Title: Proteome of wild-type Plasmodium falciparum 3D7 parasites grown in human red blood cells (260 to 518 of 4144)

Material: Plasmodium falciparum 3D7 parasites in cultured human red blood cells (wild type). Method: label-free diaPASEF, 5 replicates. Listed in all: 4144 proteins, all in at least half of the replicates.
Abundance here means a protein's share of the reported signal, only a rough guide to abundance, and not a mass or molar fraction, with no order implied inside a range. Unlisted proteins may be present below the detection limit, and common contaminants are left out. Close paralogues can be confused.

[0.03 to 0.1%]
ALBA2 DNA/RNA-binding protein ALBA2 [Q8IDN4]
ARG Arginase [Q8I384]
CAM Calmodulin [P62203]
CDPK4 Calcium-dependent protein kinase 4 [Q8IBS5]
CK1 Casein kinase I [Q8IHZ9]
eIF2alpha Eukaryotic translation initiation factor 2 subunit 1 [Q8IBH7]
FKBP35 Peptidyl-prolyl cis-trans isomerase FKBP35 [Q8I4V8]
GAP45 Glideosome-associated protein 45 [Q8I5I8]
GBP130 Glycophorin-binding protein 130 [Q8I6U8]
LSM3 U6 snRNA-associated Sm-like protein LSm3 [C0H4W2]
MAL13P1.336 Uncharacterized protein MAL13P1.336 [Q8ID39]
MAL3P3.19 Large ribosomal subunit protein P2 [O00806]
MAL3P3.6 T-complex protein 1 subunit eta [O77323]
MAL3P6.3 Probable inorganic pyrophosphatase [O77392]
P113 Surface protein P113 [Q8ILP3]
PCNA2 Proliferating cell nuclear antigen 2 [Q7KQJ9]
PDX2 Pyridoxal 5'-phosphate synthase subunit PDX2 [Q8IIK4]
PF3D7_0102200 Ring-infected erythrocyte surface antigen [Q8I0U6]
PF3D7_0102900 Aspartyl-tRNA synthetase [Q8I2B1]
PF3D7_0105200 Heptatricopeptide repeat and RAP domain-containing protein, putative [Q8I289]
PF3D7_0106300 Calcium-transporting ATPase [Q76NN8]
PF3D7_0108000 Proteasome subunit beta [Q8I261]
PF3D7_0108300 Uncharacterized protein [Q8I259]
PF3D7_0205900 26S proteasome regulatory subunit RPN1, putative [O96153]
PF3D7_0211800 Asparagine--tRNA ligase [O96198]
PF3D7_0212300 Eukaryotic peptide chain release factor subunit 1 [O96203]
PF3D7_0213100 Protein SIS1 [O96212]
PF3D7_0213700 Protein FAM136A [O96217]
PF3D7_0215000 Acyl-CoA synthetase [O96230]
PF3D7_0217900 HotDog ACOT-type domain-containing protein [O96259]
PF3D7_0218000 Replication factor C subunit 2, putative [O96260]
PF3D7_0302900 Exportin-1, putative [O77312]
PF3D7_0303700 Dihydrolipoamide acetyltransferase component of pyruvate dehydrogenase complex [O97227]
PF3D7_0308500 Activator of Hsp90 ATPase, putative [O97256]
PF3D7_0309300 N2227-like protein, putative [O77329]
PF3D7_0312400 Glycogen synthase kinase 3 [O77344]
PF3D7_0312800 60S ribosomal protein L26, putative [O77364]
PF3D7_0314700 RING finger protein RNF1 [O97260]
PF3D7_0315100 Eukaryotic translation initiation factor 4E [O97266]
PF3D7_0317600 40S ribosomal protein S11, putative [O77381]
PF3D7_0319600 Elongation factor 1-delta, putative [O97319]
PF3D7_0321100 Uncharacterized protein [O97287]
PF3D7_0417200 Bifunctional dihydrofolate reductase-thymidylate synthase [Q8I1R6]
PF3D7_0422000 Steroid dehydrogenase, putative [C0H4B9]
PF3D7_0501300 Skeleton-binding protein 1 [Q8I487]
PF3D7_0501500 Rhoptry-associated protein 3 [Q8I485]
PF3D7_0507700 Nuclear protein localization protein 4, putative [Q8I426]
PF3D7_0515700 Glideosome-associated protein 40, putative [Q8I3V1]
PF3D7_0517000 60S ribosomal protein L12, putative [Q8I3T8]
PF3D7_0517700 Eukaryotic translation initiation factor 3 subunit B [Q8I3T1]
PF3D7_0518200 SWIB/MDM2 domain-containing protein [C0H4E7]
PF3D7_0518300 Proteasome subunit beta [A0A5K1K7U1]
PF3D7_0518500 ATP-dependent RNA helicase DDX23, putative [A0A5K1K868]
PF3D7_0519400 40S ribosomal protein S24 [Q8I3R6]
PF3D7_0520400 Single-stranded DNA-binding protein, putative [Q8I3Q6]
PF3D7_0523100 Mitochondrial-processing peptidase subunit alpha, putative [Q8I3N3]
PF3D7_0525100 Acyl-CoA synthetase [Q8I3L4]
PF3D7_0528200 Eukaryotic translation initiation factor 3 subunit E [Q8I3I5]
PF3D7_0528700 Peptidyl-prolyl cis-trans isomerase [Q8I3I0]
PF3D7_0601200 Pfmc-2TM Maurer's cleft two transmembrane protein [C6KSL5]
PF3D7_0605900 Elongation of fatty acids protein [C6KSQ7]
PF3D7_0608600 Uncharacterized protein [C6KST4]
PF3D7_0614500 60S ribosomal protein L19 [C6KSY6]
PF3D7_0616800 Malate:quinone oxidoreductase [C6KT09]
PF3D7_0617200 Nuclear segregation protein [C6KT13]
PF3D7_0618000 CCAAT-box DNA binding protein subunit B [C6KT20]
PF3D7_0618200 Uncharacterized protein [C6KT22]
PF3D7_0618300 60S ribosomal protein L27a, putative [C6KT23]
PF3D7_0618500 L-lactate dehydrogenase [C6KT25]
PF3D7_0621800 Nascent polypeptide-associated complex subunit alpha, putative [C6KT55]
PF3D7_0624000 Phosphotransferase [C6KT76]
PF3D7_0626700 ATPase [C6KTA3]
PF3D7_0702400 Small exported membrane protein 1 [Q8IC43]
PF3D7_0703500 Erythrocyte membrane-associated antigen [Q8IC35]
PF3D7_0706000 Importin-7, putative [C0H4L1]
PF3D7_0711500 Regulator of chromosome condensation, putative [C0H4M6]
PF3D7_0713700 Transmembrane protein [C0H4M7]
PF3D7_0716800 Eukaryotic translation initiation factor 3 subunit I [Q8IBT2]
PF3D7_0717700 Seryl-tRNA synthetase [Q8IBS3]
PF3D7_0718500 Prefoldin subunit 3 [Q8IBR6]
PF3D7_0720400 Apoptosis-inducing factor, putative [Q8IBP8]
PF3D7_0720700 Phosphoinositide-binding protein, putative [Q8IBP4]
PF3D7_0722200 Rhoptry-associated leucine zipper-like protein 1 [Q8IBN1]
PF3D7_0722700 Uncharacterized protein [Q8IBM6]
PF3D7_0726500 Ubiquitin carboxyl-terminal hydrolase, putative [Q8IBJ1]
PF3D7_0727400 Proteasome subunit alpha type [Q8IBI3]
PF3D7_0801000 PRESAN domain-containing protein [Q8IAK9]
PF3D7_0802200 1-cys peroxiredoxin [Q8IAM2]
PF3D7_0803700 Tubulin gamma chain [Q8IAN7]
PF3D7_0803800 Proteasome subunit beta [Q7K6A9]
PF3D7_0806800 V-type proton ATPase subunit a, putative [Q8IAQ8]
PF3D7_0807500 Proteasome subunit alpha type-6, putative [Q8IAR3]
PF3D7_0811600 Uncharacterized protein [Q8IAV1]
PF3D7_0813400 Uncharacterized protein [C0H4U5]
PF3D7_0815200 Importin subunit beta, putative [Q8IAY9]
PF3D7_0815600 Eukaryotic translation initiation factor 3 subunit G [Q8IAZ3]
PF3D7_0823200 RNA-binding protein, putative [Q8IB66]
PF3D7_0823800 DnaJ protein, putative [Q8IB72]
PF3D7_0829200 Prohibitin [Q8IBC3]
PF3D7_0831700 Heat shock protein 70 [K7NTP5]
PF3D7_0903700 Tubulin alpha chain [Q6ZLZ9]
PF3D7_0903900 60S ribosomal protein L32 [Q8I3B0]
PF3D7_0904500 Prefoldin subunit 4 [Q8I3A4]
PF3D7_0904800 Replication protein A1, small [Q8I3A1]
PF3D7_0909800 Small nuclear ribonucleoprotein Sm D3 [C0H529]
PF3D7_0910100 Exportin-7, putative [C0H530]
PF3D7_0913400 EFP domain-containing protein [Q8I318]
PF3D7_0914700 Major facilitator superfamily-related transporter, putative [Q8I305]
PF3D7_0916700 RNA-binding protein musashi, putative [Q8I2Y5]
PF3D7_0919100 DnaJ protein, putative [Q8I2W2]
PF3D7_0919400 Protein disulfide isomerase [Q8I2V9]
PF3D7_0920800 Inosine-5'-monophosphate dehydrogenase [Q8I2U5]
PF3D7_0922100 Ubiquitin-like protein, putative [Q8I2T2]
PF3D7_0922600 Glutamine synthetase, putative [C0H551]
PF3D7_0929200 RNA-binding protein, putative [C0H570]
PF3D7_0934500 V-type proton ATPase subunit E, putative [Q8I2H3]
PF3D7_0936000 Ring-exported protein 2 [Q8I2G0]
PF3D7_0936600 PRESAN domain-containing protein [Q8I2F4]
PF3D7_1001500 Early transcribed membrane protein 10.1 [Q8IK21]
PF3D7_1002400.1 Transformer-2 protein homolog beta, putative [Q8IK12]
PF3D7_1003100 Uncharacterized protein [C6S3C0]
PF3D7_1004400 RNA-binding protein, putative [Q8IJZ3]
PF3D7_1006700 Uncharacterized protein [Q8IJX4]
PF3D7_1010600 Eukaryotic translation initiation factor 2 subunit beta [Q8IJT9]
PF3D7_1011400 Proteasome subunit beta [Q8IJT1]
PF3D7_1012800 Uncharacterized protein [Q8IJR7]
PF3D7_1012900 Autophagy-related protein 18 [Q8IJR6]
PF3D7_1013300 Uncharacterized protein [Q8IJR2]
PF3D7_1014700 Prohibitin [Q8IJP8]
PF3D7_1015800 Ribonucleoside-diphosphate reductase small chain, putative [Q8IJN8]
PF3D7_1017000 DNA polymerase [Q7KQL4]
PF3D7_1019400 60S ribosomal protein L30e, putative [Q8IJK8]
PF3D7_1022400 Serine/arginine-rich splicing factor 4 [Q8IJI0]
PF3D7_1024800 Exported protein 3 [Q8IJF6]
PF3D7_1027300 Peroxiredoxin [Q8IJD0]
PF3D7_1027800 60S ribosomal protein L3 [Q8IJC6]
PF3D7_1030500 26S proteasome regulatory subunit RPN9, putative [Q8IJA0]
PF3D7_1033200 Early transcribed membrane protein 10.2 [Q8IJ76]
PF3D7_1033400 Haloacid dehalogenase-like hydrolase [Q8IJ74]
PF3D7_1102500 PRESAN domain-containing protein [Q8IIX5]
PF3D7_1105800 Uncharacterized protein [Q8IIU5]
PF3D7_1108500 Succinate--CoA ligase [Q8IIR8]
PF3D7_1108700 DnaJ homolog subfamily C member 16 [Q8IIR6]
PF3D7_1110400 RNA-binding protein, putative [Q8IIQ7]
PF3D7_1111500 Acylphosphatase [C6S3F0]
PF3D7_1117300 Uncharacterized protein [Q8IIJ4]
PF3D7_1118300 Insulinase, putative [Q8III5]
PF3D7_1121600 Exported protein 1 [Q8IIF0]
PF3D7_1123900 Ribonucloprotein [Q8IIC4]
PF3D7_1124600 Ethanolamine kinase [Q8IIB7]
PF3D7_1124900 60S ribosomal protein L35, putative [Q8IIB4]
PF3D7_1126000 Threonyl-tRNA synthetase [Q8IIA4]
PF3D7_1127100 Deoxyuridine 5'-triphosphate nucleotidohydrolase [Q8II92]
PF3D7_1128100 Prefoldin subunit 5, putative [Q8II82]
PF3D7_1129900 Major facilitator superfamily-related transporter, putative [Q8II64]
PF3D7_1130100 60S ribosomal protein L38 [Q8II62]
PF3D7_1130400 26S protease regulatory subunit 6A, putative [Q8II60]
PF3D7_1132300 Nucleic acid binding protein, putative [Q8II42]
PF3D7_1138500 Protein phosphatase PPM2 [Q8IHY0]
PF3D7_1142500 60S ribosomal protein L28 [Q8IHU0]
PF3D7_1144900 Ras-related protein Rab-6 [Q8IHR8]
PF3D7_1202200 Mitochondrial phosphate carrier protein [Q8I623]
PF3D7_1205500 Zinc finger protein, putative [Q8I5Z0]
PF3D7_1205600 Tetratricopeptide repeat protein, putative [Q8I5Y9]
PF3D7_1206200 Eukaryotic translation initiation factor 3 subunit C [Q8I5Y3]
PF3D7_1206800 Uncharacterized protein [Q8I5X7]
PF3D7_1208900 Protein phosphatase PPM11, putative [Q8I5V9]
PF3D7_1215000 Thioredoxin peroxidase 2 [Q8I5Q6]
PF3D7_1216200 Glycerol-3-phosphate dehydrogenase [Q8I5P5]
PF3D7_1216300 Signal recognition particle subunit SRP19 [Q8I5P4]
PF3D7_1219100 Clathrin heavy chain [Q8I5L6]
PF3D7_1219900 Ribulose-phosphate 3-epimerase [Q8I5L3]
PF3D7_1225800 Ubiquitin-activating enzyme E1 [Q8I5F9]
PF3D7_1231100 Ras-related protein Rab-2 [Q8I5A9]
PF3D7_1236100 Clustered-asparagine-rich protein [Q8I562]
PF3D7_1238800 Acyl-CoA synthetase [Q8I535]
PF3D7_1241700 Replication factor C subunit 4, putative [Q8I512]
PF3D7_1249800 THO complex subunit 2, putative [Q8I4T6]
PF3D7_1252100 Rhoptry neck protein 3 [Q8I4R5]
PF3D7_1306200 Alpha/beta hydrolase [Q8IEQ3]
PF3D7_1306400 26S protease regulatory subunit 10B, putative [Q8IEQ1]
PF3D7_1308300 40S ribosomal protein S27 [Q8IEN2]
PF3D7_1310400 Uncharacterized protein [Q8IEL1]
PF3D7_1311500 26S protease regulatory subunit 7, putative [Q8IEK3]
PF3D7_1312600 2-oxoisovalerate dehydrogenase subunit alpha [Q8IEJ6]
PF3D7_1317400 Zinc finger protein, putative [A0A5K1K928]
PF3D7_1318800 Translocation protein SEC63, putative [Q8IEC8]
PF3D7_1323200 V-type proton ATPase subunit G, putative [Q8IE84]
PF3D7_1323400 60S ribosomal protein L23 [Q8IE82]
PF3D7_1323700 Glideosome associated protein with multiple membrane spans 1 [Q8IE80]
PF3D7_1326300 RNA-binding protein, putative [A0A5K1K940]
PF3D7_1331700 Glutamine--tRNA ligase [Q8IE10]
PF3D7_1331800 60S ribosomal protein L23, putative [Q8IE09]
PF3D7_1333400 AMMECR1 domain-containing protein [C0H5F2]
PF3D7_1334200 Chaperone binding protein, putative [A0A5K1K963]
PF3D7_1336800 Nuclear movement protein, putative [Q8IDW4]
PF3D7_1338100 26S proteasome regulatory subunit RPN3, putative [A0A5K1K9F3]
PF3D7_1341300 60S ribosomal protein L18-2, putative [C0H5G3]
PF3D7_1342100 Aconitate hydratase [Q8IDR8]
PF3D7_1343300 CDT1-like protein, putative [A0A5K1K996]
PF3D7_1343700 Kelch protein K13 [Q8IDQ2]
PF3D7_1344200 Endoplasmic reticulum chaperone GRP170 [C0H5H0]
PF3D7_1344800 Aspartate carbamoyltransferase [A0A5K1K910]
PF3D7_1349100 Nucleoside diphosphate hydrolase, putative [Q8IDK8]
PF3D7_1350100 Lysine--tRNA ligase [Q8IDJ8]
PF3D7_1353100 Uncharacterized protein [Q8IDG9]
PF3D7_1353800 Proteasome subunit alpha type [Q8IDG3]
PF3D7_1354400 V-type proton ATPase 21 kDa proteolipid subunit, putative [Q8IDF7]
PF3D7_1355500 Protein-serine/threonine phosphatase [Q8IDE7]
PF3D7_1355600 PhIL1 interacting protein PIP1 [Q8IDE6]
PF3D7_1358800 40S ribosomal protein S15 [Q8IDB0]
PF3D7_1359400 CUGBP Elav-like family member 1 [Q8IDB7]
PF3D7_1360900.1 RNA-binding protein, putative [C0H5J5]
PF3D7_1361100 Protein transport protein Sec24A [C0H5J6]
PF3D7_1362200 RuvB-like helicase [Q8ID85]
PF3D7_1367000 Suppressor of kinetochore protein 1, putative [Q8ID38]
PF3D7_1405600 Ribonucleoside-diphosphate reductase small chain, putative [Q8IM38]
PF3D7_1406800 Glideosome associated protein with multiple membrane spans 3 [Q8IM26]
PF3D7_1407100 rRNA 2'-O-methyltransferase fibrillarin, putative [Q8IM23]
PF3D7_1410600 Protein-synthesizing GTPase [Q8ILY9]
PF3D7_1413200 Sperm-specific protein Don juan [Q8ILW2]
PF3D7_1414400 Serine/threonine-protein phosphatase [Q8ILV1]
PF3D7_1417500 H/ACA ribonucleoprotein complex subunit 4, putative [Q8ILS0]
PF3D7_1419700 eIF3h C-terminal domain-containing protein [Q8ILQ3]
PF3D7_1424400 60S ribosomal protein L7a [Q8ILL2]
PF3D7_1426000 60S ribosomal protein L21 [Q8ILK3]
PF3D7_1426100 Nascent polypeptide-associated complex subunit beta [Q8ILK2]
PF3D7_1426700 Phosphoenolpyruvate carboxylase [Q8ILJ7]
PF3D7_1431600 Succinate--CoA ligase [Q8ILE9]
PF3D7_1431700 60S ribosomal protein L14, putative [Q8ILE8]
PF3D7_1433500 DNA topoisomerase 2 [Q8ILC8]
PF3D7_1436300 Translocon component PTEX150 [Q8ILA1]
PF3D7_1437700 Succinyl-CoA ligase, putative [Q8IL89]
PF3D7_1439400 Cytochrome b-c1 complex subunit Rieske, putative [Q8IL75]
PF3D7_1441200 60S ribosomal protein L1, putative [Q8IL58]
PF3D7_1441400 FACT complex subunit SSRP1 [Q8IL56]
PF3D7_1442300 tRNA import protein tRIP [Q8IL48]
PF3D7_1444300 1-acyl-sn-glycerol-3-phosphate acyltransferase, putative [Q8IL28]
PF3D7_1445100 Histidine--tRNA ligase [Q8IL22]
PF3D7_1445900 ATP-dependent RNA helicase DDX5, putative [Q8IL13]
PF3D7_1449600 Uncharacterized protein [Q8IKX9]
PF3D7_1454700 6-phosphogluconate dehydrogenase, decarboxylating [Q8IKT2]
PF3D7_1457300 MA3 domain-containing protein, putative [Q8IKQ7]
PF3D7_1459400 Uncharacterized protein [Q8IKN7]
PF3D7_1460600 Inner membrane complex sub-compartment protein 3 [Q8IKM6]
PF3D7_1461900 Valyl-tRNA synthetase [Q8IKL5]
PF3D7_1462300 GTP-binding protein, putative [Q8IKL1]
PF3D7_1464700 V-type proton ATPase subunit [Q8IKJ0]
PF3D7_1466300 26S proteasome regulatory subunit RPN2, putative [Q8IKH3]
PF3D7_1470900 Proteasome subunit beta [Q8IKC9]
PF3D7_1474900 Trailer hitch homolog, putative [Q8IK89]
PFD6 Probable prefoldin subunit 6 [Q8I3Y6]
PFE1050w Adenosylhomocysteinase [P50250]
pfsec23 Protein transport protein SEC23 [Q8IB60]
PNP Purine nucleoside phosphorylase [Q8I3X4]
proRS Proline--tRNA ligase [Q8I5R7]
RPS12 Small ribosomal subunit protein eS12 [O97249]
UCHL3 Ubiquitin carboxyl-terminal hydrolase UCHL3 [Q8IKM8]
VIT Vacuolar iron transporter [Q8I5I0]